# Protein abundance in resting mouse primary CD4+ T cells expanded with IL-2 [1-468 of 5618]

CD4+ T cells were isolated from mouse spleens and lymph nodes by positive selection and expanded for three days in culture with IL-2. This sample is the resting state, harvested before any restimulation through the T cell receptor with anti-CD3 and anti-CD28 antibodies. The study asked how ubiquitination and total protein levels change when these cells are activated.

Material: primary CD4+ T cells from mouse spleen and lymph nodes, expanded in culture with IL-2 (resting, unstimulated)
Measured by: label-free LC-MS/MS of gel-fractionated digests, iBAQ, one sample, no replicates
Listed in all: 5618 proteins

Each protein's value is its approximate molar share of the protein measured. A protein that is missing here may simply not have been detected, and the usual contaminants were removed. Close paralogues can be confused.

Gene	Protein id	Protein	Amount (ppm)
Actb	P60710	Actin, cytoplasmic 1	16000
Rps27a	P62983	Ubiquitin-ribosomal protein eS31 fusion protein	14000
Hmgb2	P30681	High mobility group protein B2	12000
Hist1h2af/H2ac12/H2ac25	Q8CGP5	Histone H2A type 1-F	11000
Ppia	P17742	Peptidyl-prolyl cis-trans isomerase A	10000
Eno1	P17182	Alpha-enolase	9800
Cfl1	P18760	Cofilin-1	9300
Gapdh	P16858	Glyceraldehyde-3-phosphate dehydrogenase	8800
Pfn1	P62962	Profilin-1	7900
Ldha	P06151	L-lactate dehydrogenase A chain	7800
Eef1a1	P10126	Elongation factor 1-alpha 1	7800
Tubb4b	P68372	Tubulin beta-4B chain	7700
Tuba1b	P05213	Tubulin alpha-1B chain	7300
Pkm	P52480	Pyruvate kinase PKM	6400
Coro1a	O89053	Coronin-1A	6000
H2bc3/Hist1h2bp/H2bc1	Q64475	Histone H2B type 1-B	5700
Vim	P20152	Vimentin	5400
Hsp90ab1	P11499	Heat shock protein HSP 90-beta	5200
Arhgdia	Q99PT1	Rho GDP-dissociation inhibitor 1	5200
Fkbp1a	P26883	Peptidyl-prolyl cis-trans isomerase FKBP1A	5100
Arhgdib	Q61599	Rho GDP-dissociation inhibitor 2	4900
Lcp1	Q61233	Plastin-2	4800
Hspa8	P63017	Heat shock cognate 71 kDa protein	4700
Ywhaz	P63101	14-3-3 protein zeta/delta	4600
Aldoa	A6ZI44	Fructose-bisphosphate aldolase	4500
Tpi1	P17751	Triosephosphate isomerase	4500
Eef2	P58252	Elongation factor 2	4500
Pgk1	P09411	Phosphoglycerate kinase 1	4400
Hmgb1	P63158	High mobility group protein B1	4200
Hnrnpa3	Q8BG05	Heterogeneous nuclear ribonucleoprotein A3	4200
Npm1	Q61937	Nucleophosmin	4000
Eif5a	P63242	Eukaryotic translation initiation factor 5A-1	4000
Pgam1	Q9DBJ1	Phosphoglycerate mutase 1	3900
Mif	P34884	Macrophage migration inhibitory factor	3900
Lgals1	P16045	Galectin-1	3800
Myh9	Q8VDD5	Myosin-9	3700
Tkt	P40142	Transketolase	3700
Ran	P62827	GTP-binding nuclear protein Ran	3700
Hnrnpa2b1	O88569	Heterogeneous nuclear ribonucleoproteins A2/B1	3700
Rps14	P62264	Small ribosomal subunit protein uS11	3600
Rplp1	P47955	Large ribosomal subunit protein P1	3600
Hnrnpu	Q8VEK3	Heterogeneous nuclear ribonucleoprotein U	3500
Rps12	P63323	Small ribosomal subunit protein eS12	3400
Rps7	P62082	Small ribosomal subunit protein eS7	3300
Tmsb4x	P20065	Thymosin beta-4	3300
Rplp2	P99027	Large ribosomal subunit protein P2	3300
Rpsa	P14206	Small ribosomal subunit protein uS2	3200
Rac2	Q05144	Ras-related C3 botulinum toxin substrate 2	3200
Thy1	P01831	Thy-1 membrane glycoprotein	3100
Tagln2	Q9WVA4	Transgelin-2	3000
Sh3bgrl3	Q91VW3	SH3 domain-binding glutamic acid-rich-like protein 3	2900
Rps3	P62908	Small ribosomal subunit protein uS3	2900
Slc25a5	P51881	ADP/ATP translocase 2	2900
Rps27	Q6ZWU9	Small ribosomal subunit protein eS27	2800
Gimap4	Q99JY3	GTPase IMAP family member 4	2700
Ptma	P26350	Prothymosin alpha	2700
Atp5f1b	P56480	ATP synthase F(1) complex catalytic subunit beta, mitochondrial	2600
H3c1	P68433	Histone H3.1	2600
Rpl30	P62889	Large ribosomal subunit protein eL30	2600
Tubb5	P99024	Tubulin beta-5 chain	2500
H4c1	P62806	Histone H4	2500
Rps15a	P62245	Small ribosomal subunit protein uS8	2500
Ncl	P09405	Nucleolin	2400
Hnrnpk	P61979	Heterogeneous nuclear ribonucleoprotein K	2400
Nme2	Q01768	Nucleoside diphosphate kinase B	2400
Rps17	P63276	Small ribosomal subunit protein eS17	2400
Msn	P26041	Moesin	2400
Rpl38	Q9JJI8	Large ribosomal subunit protein eL38	2400
Pcna	P17918	Proliferating cell nuclear antigen	2300
Cdc42	P60766	Cell division control protein 42 homolog	2300
Sumo2	P61957	Small ubiquitin-related modifier 2	2300
Atp5f1a	Q03265	ATP synthase F(1) complex subunit alpha, mitochondrial	2300
Arf1	P84078	ADP-ribosylation factor 1	2300
Ptprc	P06800	Receptor-type tyrosine-protein phosphatase C	2300
Hnrnpf	Q9Z2X1	Heterogeneous nuclear ribonucleoprotein F	2200
Rack1	P68040	Small ribosomal subunit protein RACK1	2200
Hsp90aa1	P07901	Heat shock protein HSP 90-alpha	2200
Rpl5	P47962	Large ribosomal subunit protein uL18	2200
Rplp0	P14869	Large ribosomal subunit protein uL10	2200
Actc1/Acta1	P68033	Actin, alpha cardiac muscle 1	2200
Cotl1	Q9CQI6	Coactosin-like protein	2200
Ptbp1	P17225	Polypyrimidine tract-binding protein 1	2200
Ywhae	P62259	14-3-3 protein epsilon	2100
Hnrnpa1	P49312	Heterogeneous nuclear ribonucleoprotein A1	2100
Anxa2	P07356	Annexin A2	2100
Clic1	Q9Z1Q5	Chloride intracellular channel protein 1	2100
Rps5	P97461	Small ribosomal subunit protein uS7	2100
Prdx1	P35700	Peroxiredoxin-1	2100
Rpl12	P35979	Large ribosomal subunit protein uL11	2100
Eif4a1	P60843	Eukaryotic initiation factor 4A-I	2000
Gpi	P06745	Glucose-6-phosphate isomerase	2000
Rpl9	P51410	Large ribosomal subunit protein uL6	2000
Sub1	P11031	Activated RNA polymerase II transcriptional coactivator p15	2000
H2az1/H2az2	P0C0S6	Histone H2A.Z	2000
Uba1	Q02053	Ubiquitin-like modifier-activating enzyme 1	2000
Gzmb	P04187	Granzyme B(G,H)	2000
Rhoa	Q9QUI0	Transforming protein RhoA	2000
Pdia3	P27773	Protein disulfide-isomerase A3	1900
Mdh2	P08249	Malate dehydrogenase, mitochondrial	1900
Cbx3	P23198	Chromobox protein homolog 3	1900
Rpl22	P67984	Large ribosomal subunit protein eL22	1900
Rps8	P62242	Small ribosomal subunit protein eS8	1900
Rps29	P62274	Small ribosomal subunit protein uS14	1900
Rbm3	O89086	RNA-binding protein 3	1900
Arpc4	P59999	Actin-related protein 2/3 complex subunit 4	1900
Txn	P10639	Thioredoxin	1900
Rps20	P60867	Small ribosomal subunit protein uS10	1900
Hint1	P70349	Adenosine 5'-monophosphoramidase HINT1	1800
Tmsb10	Q6ZWY8	Thymosin beta-10	1800
Anp32a	O35381	Acidic leucine-rich nuclear phosphoprotein 32 family member A	1800
Hist2h2aa1	Q6GSS7	Histone H2A type 2-A	1800
Anxa6	F8WIT2	Annexin	1800
H2ax	P27661	Histone H2AX	1800
Rpl11	Q9CXW4	Large ribosomal subunit protein uL5	1800
Samhd1	Q60710	Deoxynucleoside triphosphate triphosphohydrolase SAMHD1	1800
Snrpe	P62305	Small nuclear ribonucleoprotein E	1800
Set	Q9EQU5	Protein SET	1800
Snrpd1	P62315	Small nuclear ribonucleoprotein Sm D1	1700
Srsf3	P84104	Serine/arginine-rich splicing factor 3	1700
Fabp5	Q05816	Fatty acid-binding protein 5	1700
Calm1	Q3UKW2	Calmodulin	1700
Cap1	P40124	Adenylyl cyclase-associated protein 1	1700
Lmnb1	P14733	Lamin-B1	1700
Sod1	P08228	Superoxide dismutase [Cu-Zn]	1700
Rap1a	P62835	Ras-related protein Rap-1A	1700
Psme2	P97372	Proteasome activator complex subunit 2	1700
Rps10	P63325	Small ribosomal subunit protein eS10	1700
Psme1	P97371	Proteasome activator complex subunit 1	1700
Rps18	P62270	Small ribosomal subunit protein uS13	1700
Rps28	P62858	Small ribosomal subunit protein eS28	1700
Rps21	Q9CQR2	Small ribosomal subunit protein eS21	1600
Hspd1	P63038	60 kDa heat shock protein, mitochondrial	1500
Capza1	Q5RKN9	F-actin-capping protein subunit alpha	1500
Erh	P84089	Enhancer of rudimentary homolog	1500
Hnrnpl	G5E924	Heterogeneous nuclear ribonucleoprotein L	1500
Vcp	Q01853	Transitional endoplasmic reticulum ATPase	1500
Rpl10/Rpl10l	Q6ZWV3	Large ribosomal subunit protein uL16	1500
Atp5mc2	P56383	ATP synthase F(0) complex subunit C2, mitochondrial	1500
Rps4x	P62702	Small ribosomal subunit protein eS4	1400
Crip1	P63254	Cysteine-rich protein 1	1400
Capzb	P47757	F-actin-capping protein subunit beta	1400
Rpl15	Q9CZM2	Large ribosomal subunit protein eL15	1400
Rpl4	Q9D8E6	Large ribosomal subunit protein uL4	1400
Tpt1	P63028	Translationally-controlled tumor protein	1400
Actr3	Q99JY9	Actin-related protein 3	1400
Arpc2	Q9CVB6	Actin-related protein 2/3 complex subunit 2	1400
Cltc	Q68FD5	Clathrin heavy chain 1	1400
Psma7	Q9Z2U0	Proteasome subunit alpha type-7	1400
Psma5	Q9Z2U1	Proteasome subunit alpha type-5	1400
Park7	Q99LX0	Parkinson disease protein 7 homolog	1300
Serbp1	Q9CY58	SERPINE1 mRNA-binding protein 1	1300
Dbi	P31786	Acyl-CoA-binding protein	1300
Calr	P14211	Calreticulin	1300
Hnrnpab	Q99020	Heterogeneous nuclear ribonucleoprotein A/B	1300
Pa2g4	P50580	Proliferation-associated protein 2G4	1300
Myl6	Q60605	Myosin light polypeptide 6	1300
Hnrnpd	Q60668	Heterogeneous nuclear ribonucleoprotein D0	1300
Rpl10a	P53026	Large ribosomal subunit protein uL1	1300
Arpc3	Q9JM76	Actin-related protein 2/3 complex subunit 3	1300
Snrpd2	P62317	Small nuclear ribonucleoprotein Sm D2	1300
Ppib	P24369	Peptidyl-prolyl cis-trans isomerase B	1300
Actr2	P61161	Actin-related protein 2	1300
Capg	P24452	Macrophage-capping protein	1300
Pcbp1	P60335	Poly(rC)-binding protein 1	1300
Anp32e	P97822	Acidic leucine-rich nuclear phosphoprotein 32 family member E	1300
Npc2	Q9Z0J0	NPC intracellular cholesterol transporter 2	1300
Ube2l3	P68037	Ubiquitin-conjugating enzyme E2 L3	1300
Hnrnpa0	Q9CX86	Heterogeneous nuclear ribonucleoprotein A0	1200
Ube2d3	P61079	Ubiquitin-conjugating enzyme E2 D3	1200
Phgdh	Q61753	D-3-phosphoglycerate dehydrogenase	1200
Psma2	P49722	Proteasome subunit alpha type-2	1200
Hspa5	P20029	Endoplasmic reticulum chaperone BiP	1200
Anp32b	Q9EST5	Acidic leucine-rich nuclear phosphoprotein 32 family member B	1200
Gstp1/Gstp2	P19157	Glutathione S-transferase P 1	1200
Tln1	P26039	Talin-1	1200
Rps19	Q9CZX8	Small ribosomal subunit protein eS19	1200
Ddx5	Q61656	Probable ATP-dependent RNA helicase DDX5	1200
Srsf1	Q6PDM2	Serine/arginine-rich splicing factor 1	1200
Ywhah	P68510	14-3-3 protein eta	1200
B2m	P01887	Beta-2-microglobulin	1200
Tpm3	P21107	Tropomyosin alpha-3 chain	1200
Dhx9	O70133	ATP-dependent RNA helicase A	1200
Ranbp1	P34022	Ran-specific GTPase-activating protein	1200
Hsp90b1	P08113	Endoplasmin	1200
Hspe1	Q64433	10 kDa heat shock protein, mitochondrial	1100
Nono	Q99K48	Non-POU domain-containing octamer-binding protein	1100
Tcp1	P11983	T-complex protein 1 subunit alpha	1100
Mdh1	P14152	Malate dehydrogenase, cytoplasmic	1100
Sfpq	Q8VIJ6	Splicing factor, proline- and glutamine-rich	1100
Kpnb1	P70168	Importin subunit beta-1	1100
Rps16	P14131	Small ribosomal subunit protein uS9	1100
Pfkp	Q9WUA3	ATP-dependent 6-phosphofructokinase, platelet type	1100
Cct6a	P80317	T-complex protein 1 subunit zeta	1100
Psmb3	Q9R1P1	Proteasome subunit beta type-3	1100
Top2a	Q01320	DNA topoisomerase 2-alpha	1100
Abracl	Q4KML4	Costars family protein ABRACL	1100
Fasn	P19096	Fatty acid synthase	1100
Ube2n	P61089	Ubiquitin-conjugating enzyme E2 N	1100
Rps3a	P97351	Small ribosomal subunit protein eS1	1100
Gmfg	Q9ERL7	Glia maturation factor gamma	1100
Snrpd3	P62320	Small nuclear ribonucleoprotein Sm D3	1100
Srsf2	Q62093	Serine/arginine-rich splicing factor 2	1100
Gnai2/Gnai1	P08752	Guanine nucleotide-binding protein G(i) subunit alpha-2	1100
Cct2	P80314	T-complex protein 1 subunit beta	1100
Rpl23	P62830	Large ribosomal subunit protein uL14	1100
Rpl3	P27659	Large ribosomal subunit protein uL3	1100
Rpl27	P61358	Large ribosomal subunit protein eL27	1000
Wdr1	O88342	WD repeat-containing protein 1	1000
Cct8	P42932	T-complex protein 1 subunit theta	1000
Rps26	P62855	Small ribosomal subunit protein eS26	1000
Ywhab	Q9CQV8	14-3-3 protein beta/alpha	1000
Psma1	Q9R1P4	Proteasome subunit alpha type-1	1000
Ahcy	P50247	Adenosylhomocysteinase	1000
Cct5	P80316	T-complex protein 1 subunit epsilon	1000
Pcbp2	Q61990	Poly(rC)-binding protein 2	1000
Lsp1	A2A6J7	Lymphocyte specific 1	1000
Snrpf	P62307	Small nuclear ribonucleoprotein F	980
Gnb2	P62880	Guanine nucleotide-binding protein G(I)/G(S)/G(T) subunit beta-2	970
Snrpg	P62309	Small nuclear ribonucleoprotein G	970
Gimap7	Q8R379	GTPase, IMAP family member 7	970
Eef1d	P57776	Elongation factor 1-delta	960
Cct3	P80318	T-complex protein 1 subunit gamma	960
Actn4	P57780	Alpha-actinin-4	960
Cct7	P80313	T-complex protein 1 subunit eta	960
Stat1	P42225	Signal transducer and activator of transcription 1	950
Rps24	P62849	Small ribosomal subunit protein eS24	950
Atp1a1	Q8VDN2	Sodium/potassium-transporting ATPase subunit alpha-1	940
Iqgap1	Q9JKF1	Ras GTPase-activating-like protein IQGAP1	930
Ppp1ca	P62137	Serine/threonine-protein phosphatase PP1-alpha catalytic subunit	930
Hprt1	P00493	Hypoxanthine-guanine phosphoribosyltransferase	930
Eif3a	P23116	Eukaryotic translation initiation factor 3 subunit A	920
Eif1	P48024	Eukaryotic translation initiation factor 1	920
Impdh2	P24547	Inosine-5'-monophosphate dehydrogenase 2	920
Trim28	Q62318	Transcription intermediary factor 1-beta	920
Cct4	P80315	T-complex protein 1 subunit delta	910
Fus	P56959	RNA-binding protein FUS	910
Rpl7	P14148	Large ribosomal subunit protein uL30	910
Rps15	P62843	Small ribosomal subunit protein uS19	900
Pebp1	P70296	Phosphatidylethanolamine-binding protein 1	900
Prdx2	Q61171	Peroxiredoxin-2	890
S100a13	P97352	Protein S100-A13	890
Dpysl2	O08553	Dihydropyrimidinase-related protein 2	880
Eef1g	Q9D8N0	Elongation factor 1-gamma	880
Ckb	Q04447	Creatine kinase B-type	880
Cacybp	Q9CXW3	Calcyclin-binding protein	870
Psmb2	Q9R1P3	Proteasome subunit beta type-2	870
Vars1	Q9Z1Q9	Valine--tRNA ligase	870
Rpl31	P62900	Large ribosomal subunit protein eL31	860
Gdi2	Q61598	Rab GDP dissociation inhibitor beta	860
Rps2	P25444	Small ribosomal subunit protein uS5	860
Ddx39a	Q8VDW0	ATP-dependent RNA helicase DDX39A	860
Rpl32	P62911	Large ribosomal subunit protein eL32	860
Psma6	Q9QUM9	Proteasome subunit alpha type-6	860
Mcm7	Q61881	DNA replication licensing factor MCM7	850
Stmn1	P54227	Stathmin	850
Ak2	Q9WTP6	Adenylate kinase 2, mitochondrial	850
S100a10	P08207	Protein S100-A10	850
Rpl13a	P19253	Large ribosomal subunit protein uL13	850
Glipr2	Q9CYL5	Golgi-associated plant pathogenesis-related protein 1	840
Arpc1b	Q9WV32	Actin-related protein 2/3 complex subunit 1B	840
Srsf7	Q8BL97	Serine/arginine-rich splicing factor 7	840
Hnrnpc	Q9Z204	Heterogeneous nuclear ribonucleoproteins C1/C2	830
Eif2s3x	Q9Z0N1	Eukaryotic translation initiation factor 2 subunit 3, X-linked	830
Atic	Q9CWJ9	Bifunctional purine biosynthesis protein ATIC	830
Mtpn	P62774	Myotrophin	830
Psma4	Q9R1P0	Proteasome subunit alpha type-4	820
Rpl23a	P62751	Large ribosomal subunit protein uL23	820
Atp5po	Q9DB20	ATP synthase peripheral stalk subunit OSCP, mitochondrial	820
Rpl36	P47964	Large ribosomal subunit protein eL36	820
Cndp2	Q9D1A2	Cytosolic non-specific dipeptidase	820
Ywhaq	P68254	14-3-3 protein theta	810
Mybbp1a	Q7TPV4	Myb-binding protein 1A	810
Rpl7a	P12970	Large ribosomal subunit protein eL8	800
Mcm2	P97310	DNA replication licensing factor MCM2	790
Hspa4	Q61316	Heat shock 70 kDa protein 4	790
Hnrnpm	Q9D0E1	Heterogeneous nuclear ribonucleoprotein M	790
Prdx6	Q6GT24	Peroxiredoxin-6	790
Rcc2	Q8BK67	Protein RCC2	790
Ptges3	Q9R0Q7	Prostaglandin E synthase 3	790
Rbbp7	Q60973	Histone-binding protein RBBP7	780
Rpl13	P47963	Large ribosomal subunit protein eL13	780
Rpl18	P35980	Large ribosomal subunit protein eL18	780
Stip1	Q60864	Stress-induced-phosphoprotein 1	780
Flna	Q8BTM8	Filamin-A	780
Mcm3	P25206	DNA replication licensing factor MCM3	780
H2-K1	P01901	H-2 class I histocompatibility antigen, K-B alpha chain	770
Rpl19	P84099	Large ribosomal subunit protein eL19	770
Got2	P05202	Aspartate aminotransferase, mitochondrial	770
Ube2i	P63280	SUMO-conjugating enzyme UBC9	770
Spn	P15702	Leukosialin	770
Pgls	Q9CQ60	6-phosphogluconolactonase	770
Psmb1	O09061	Proteasome subunit beta type-1	770
Cbx5	Q61686	Chromobox protein homolog 5	760
Lta4h	P24527	Leukotriene A-4 hydrolase	760
Cyb5a	P56395	Cytochrome b5	760
Rps11	P62281	Small ribosomal subunit protein uS17	760
Rps13	P62301	Small ribosomal subunit protein uS15	760
Fkbp3	Q62446	Peptidyl-prolyl cis-trans isomerase FKBP3	760
Rpl6	P47911	Large ribosomal subunit protein eL6	760
Ybx1	P62960	Y-box-binding protein 1	760
Pabpc1	P29341	Polyadenylate-binding protein 1	760
Snu13	Q9D0T1	NHP2-like protein 1	750
Psma3	O70435	Proteasome subunit alpha type-3	740
Myl12a	Q6ZWQ9	Myosin, light chain 12A, regulatory, non-sarcomeric	740
Cyrib	Q921M7	CYFIP-related Rac1 interactor B	740
Vdac1	Q60932	Non-selective voltage-gated ion channel VDAC1	740
Phb1	P67778	Prohibitin 1	740
Hnrnph1	O35737	Heterogeneous nuclear ribonucleoprotein H	740
Mcm5	P49718	DNA replication licensing factor MCM5	740
Psmb4	P99026	Proteasome subunit beta type-4	740
Fbl	P35550	rRNA 2'-O-methyltransferase fibrillarin	720
Macroh2a1	Q9QZQ8	Core histone macro-H2A.1	720
Mcm4	P49717	DNA replication licensing factor MCM4	710
Slc25a3	Q8VEM8	Solute carrier family 25 member 3	710
Tardbp	Q921F2	TAR DNA-binding protein 43	710
Rpl37a	P61514	Large ribosomal subunit protein eL43	710
Ass1	P16460	Argininosuccinate synthase	710
Plp2	Q9R1Q7	Proteolipid protein 2	700
Atp5me	Q06185	ATP synthase F(0) complex subunit e, mitochondrial	700
Prpf19	Q99KP6	Pre-mRNA-processing factor 19	700
Btf3	Q64152	Transcription factor BTF3	690
Rbbp4	Q60972	Histone-binding protein RBBP4	690
U2af1	Q9D883	Splicing factor U2AF 35 kDa subunit	680
Phb2	O35129	Prohibitin-2	680
Rps25	P62852	Small ribosomal subunit protein eS25	670
Sri	Q6P069	Sorcin	670
Nutf2	P61971	Nuclear transport factor 2	670
Rpl21	O09167	Large ribosomal subunit protein eL21	670
Mtco2	P00405	Cytochrome c oxidase subunit 2	670
Limd2	Q8BGB5	LIM domain-containing protein 2	660
Mcm6	P97311	DNA replication licensing factor MCM6	660
Rpl28	P41105	Large ribosomal subunit protein eL28	660
Rps9	Q6ZWN5	Small ribosomal subunit protein uS4	650
Rac1/Rac3	P63001	Ras-related C3 botulinum toxin substrate 1	650
U2af2	P26369	Splicing factor U2AF 65 kDa subunit	640
Eprs1	Q8CGC7	Bifunctional glutamate/proline--tRNA ligase	640
Glrx	Q9QUH0	Glutaredoxin-1	630
Nop10	Q9CQS2	H/ACA ribonucleoprotein complex subunit 3	630
Ppp2r1a	Q76MZ3	Serine/threonine-protein phosphatase 2A 65 kDa regulatory subunit A alpha isoform	630
Prdx5	P99029	Peroxiredoxin-5, mitochondrial	620
Nap1l1	P28656	Nucleosome assembly protein 1-like 1	610
Dnmt1	P13864	DNA (cytosine-5)-methyltransferase 1	610
H2-D1	P01899	H-2 class I histocompatibility antigen, D-B alpha chain	610
Dars1	Q922B2	Aspartate--tRNA ligase, cytoplasmic	610
Rpl26	P61255	Large ribosomal subunit protein uL24	610
Snrpa1	P57784	U2 small nuclear ribonucleoprotein A'	610
Taldo1	Q93092	Transaldolase	600
Snrpb/Snrpn	P27048	Small nuclear ribonucleoprotein-associated protein B	600
Esyt1	Q3U7R1	Extended synaptotagmin-1	600
Arpc5	Q9CPW4	Actin-related protein 2/3 complex subunit 5	600
Itgal	P24063	Integrin alpha-L	600
Rab7a	P51150	Ras-related protein Rab-7a	590
Nedd8	P29595	Ubiquitin-like protein NEDD8	590
Hspa9	P38647	Stress-70 protein, mitochondrial	590
Aprt	P08030	Adenine phosphoribosyltransferase	590
Magoh/Magohb	P61327	Protein mago nashi homolog	590
Bax	Q07813	Apoptosis regulator BAX	590
Capza2	P47754	F-actin-capping protein subunit alpha-2	590
Dek	Q7TNV0	Protein DEK	590
Hcls1	P49710	Hematopoietic lineage cell-specific protein	590
Sf3b1	Q99NB9	Splicing factor 3B subunit 1	590
Dock2	Q8C3J5	Dedicator of cytokinesis protein 2	580
Atox1	O08997	Copper transport protein ATOX1	580
Eef1b	O70251	Elongation factor 1-beta	580
Prps1	Q9D7G0	Ribose-phosphate pyrophosphokinase 1	580
Fermt3	Q8K1B8	Fermitin family homolog 3	580
Ptprcap	Q64697	Protein tyrosine phosphatase receptor type C-associated protein	570
Elavl1	P70372	ELAV-like protein 1	570
Rpl17	Q9CPR4	Large ribosomal subunit protein uL22	570
Ywhag	P61982	14-3-3 protein gamma	570
Snrnp200	Q6P4T2	U5 small nuclear ribonucleoprotein 200 kDa helicase	570
Rpl27a	P14115	Large ribosomal subunit protein uL15	570
Sptan1	P16546	Spectrin alpha chain, non-erythrocytic 1	570
Ppa1	Q9D819	Inorganic pyrophosphatase	560
Snd1	Q78PY7	Staphylococcal nuclease domain-containing protein 1	560
Tpr	Q7M739	Nucleoprotein TPR	560
Ipo5	Q8BKC5	Importin-5	560
Atp5f1d	Q9D3D9	ATP synthase F(1) complex subunit delta, mitochondrial	560
Vdac2	Q60930	Non-selective voltage-gated ion channel VDAC2	560
Rps23	P62267	Small ribosomal subunit protein uS12	560
Eif2s1	Q6ZWX6	Eukaryotic translation initiation factor 2 subunit 1	560
Snrpa	Q62189	U1 small nuclear ribonucleoprotein A	560
Sf3b3	Q921M3	Splicing factor 3B subunit 3	550
Khsrp	Q3U0V1	Far upstream element-binding protein 2	550
Matr3	Q8K310	Matrin-3	550
Kars1	Q99MN1	Lysine--tRNA ligase	550
Cnbp	P53996	CCHC-type zinc finger nucleic acid binding protein	550
Septin1	P42209	Septin-1	550
Aco2	Q99KI0	Aconitate hydratase, mitochondrial	550
Shmt2	Q9CZN7	Serine hydroxymethyltransferase, mitochondrial	540
Ube2v1	Q9CZY3	Ubiquitin-conjugating enzyme E2 variant 1	540
Cad	B2RQC6	Multifunctional protein CAD	540
Gvin1	L7N451	GTPase, very large interferon inducible 1	540
Rpa3	Q9CQ71	Replication protein A 14 kDa subunit	540
Akr1b1	P45376	Aldo-keto reductase family 1 member B1	530
Anxa5	P48036	Annexin A5	530
Tnfaip8l2	Q9D8Y7	Tumor necrosis factor alpha-induced protein 8-like protein 2	530
Rrm1	P07742	Ribonucleoside-diphosphate reductase large subunit	530
Supt16h	Q920B9	FACT complex subunit SPT16	530
Atp5f1c	Q91VR2	ATP synthase F(1) complex subunit gamma, mitochondrial	530
Pfas	Q5SUR0	Phosphoribosylformylglycinamidine synthase	520
St13	Q99L47	Hsc70-interacting protein	520
Ndufa4	Q62425	Cytochrome c oxidase subunit NDUFA4	520
Eif1ax	Q8BMJ3	Eukaryotic translation initiation factor 1A, X-chromosomal	520
Cox6b1	P56391	Cytochrome c oxidase subunit 6B1	520
Cox4i1	P19783	Cytochrome c oxidase subunit 4 isoform 1, mitochondrial	520
Psmb9	P28076	Proteasome subunit beta type-9	520
Rbm8a	Q9CWZ3	RNA-binding protein 8A	510
Prdx4	O08807	Peroxiredoxin-4	510
Pdcd4	Q61823	Programmed cell death protein 4	510
Eif6	O55135	Eukaryotic translation initiation factor 6	510
Eif4h	Q9WUK2	Eukaryotic translation initiation factor 4H	510
P4hb	P09103	Protein disulfide-isomerase	500
Hsd17b10	O08756	3-hydroxyacyl-CoA dehydrogenase type-2	500
Cox6c	Q9CPQ1	Cytochrome c oxidase subunit 6C	500
Lsm2	O35900	U6 snRNA-associated Sm-like protein LSm2	500
Rpl18a	P62717	Large ribosomal subunit protein eL20	500
Fkbp4	P30416	Peptidyl-prolyl cis-trans isomerase FKBP4	500
Rpl8	P62918	Large ribosomal subunit protein uL2	500
Cs	Q9CZU6	Citrate synthase, mitochondrial	500
H3c2	P84228	Histone H3.2	500
Lig1	P37913	DNA ligase 1	500
Rab11b	P46638	Ras-related protein Rab-11B	500
Syncrip	Q7TMK9	Heterogeneous nuclear ribonucleoprotein Q	500
Dynll1	P63168	Dynein light chain 1, cytoplasmic	490
Bin2	D3Z6Q9	Bridging integrator 2	490
G3bp1	P97855	Ras GTPase-activating protein-binding protein 1	490
Nme1	P15532	Nucleoside diphosphate kinase A	490
Ssr4	Q62186	Translocon-associated protein subunit delta	490
Atp5mf	P56135	ATP synthase F(0) complex subunit f, mitochondrial	490
Eif3b	Q8JZQ9	Eukaryotic translation initiation factor 3 subunit B	490
Capns1	O88456	Calpain small subunit 1	480
Myo1g	Q5SUA5	Unconventional myosin-Ig	480
Etfb	Q9DCW4	Electron transfer flavoprotein subunit beta	480
Septin7	E9Q1G8	Septin	480
Rps6	P62754	Small ribosomal subunit protein eS6	480
Dhx15	O35286	ATP-dependent RNA helicase DHX15	480
Akr1c18	Q8K023	Aldo-keto reductase family 1 member C18	470
Xpo1	Q6P5F9	Exportin-1	470
Cox6a1	P43024	Cytochrome c oxidase subunit 6A1, mitochondrial	470
Pgd	Q9DCD0	6-phosphogluconate dehydrogenase, decarboxylating	470
Actbl2	Q8BFZ3	Beta-actin-like protein 2	470
Rab5c	P35278	Ras-related protein Rab-5C	470
Eftud2	O08810	116 kDa U5 small nuclear ribonucleoprotein component	470
Psmb10	O35955	Proteasome subunit beta type-10	470
Numa1	E9Q7G0	Nuclear mitotic apparatus protein 1	470
Nudt21	Q9CQF3	Cleavage and polyadenylation specificity factor subunit 5	470
Ruvbl1	P60122	RuvB-like 1	460
Hdgf	P51859	Hepatoma-derived growth factor	460
Atp5f1e	P56382	ATP synthase F(1) complex subunit epsilon, mitochondrial	460
Pdia6	Q3TML0	Protein disulfide-isomerase A6	460
Ddt	O35215	D-dopachrome decarboxylase	460
Tsn	Q62348	Translin	460
Esd	Q9R0P3	S-formylglutathione hydrolase	460
Eif3c	Q8R1B4	Eukaryotic translation initiation factor 3 subunit C	460
Rab1a	Q5SW88	small monomeric GTPase	460
Etfa	Q99LC5	Electron transfer flavoprotein subunit alpha, mitochondrial	460
Rhog	P84096	Rho-related GTP-binding protein RhoG	460
Rps27l	Q6ZWY3	Small ribosomal subunit protein eS27-like	460
Sptbn1	Q62261	Spectrin beta chain, non-erythrocytic 1	450
Tpp2	Q64514	Tripeptidyl-peptidase 2	450
Fdps	Q920E5	Farnesyl pyrophosphate synthase	450
Prpf8	Q99PV0	Pre-mRNA-processing-splicing factor 8	450
Smc4	Q8CG47	Structural maintenance of chromosomes protein 4	450
Srm	Q64674	Spermidine synthase	440
Kcnab2	P62482	Voltage-gated potassium channel subunit beta-2	440
Nt5c	Q9JM14	5'(3')-deoxyribonucleotidase, cytosolic type	440
Cdc73	Q8JZM7	Parafibromin	440

Besides actin, glycolytic enzymes and translation factors, the most abundant proteins include leukocyte-restricted cytoskeletal regulators such as coronin-1A, Rho GDP-dissociation inhibitor 2, plastin-2 and Rac2, along with the T cell surface marker Thy-1. High levels of HMGB2 and histones fit cells that have been proliferating in culture. The ubiquitin–eS31 fusion ranks near the top, probably because ubiquitin peptides are shared with the other ubiquitin genes, so its value mostly tracks total ubiquitin. Values are each protein's share of the summed iBAQ signal in the sample, not absolute amounts.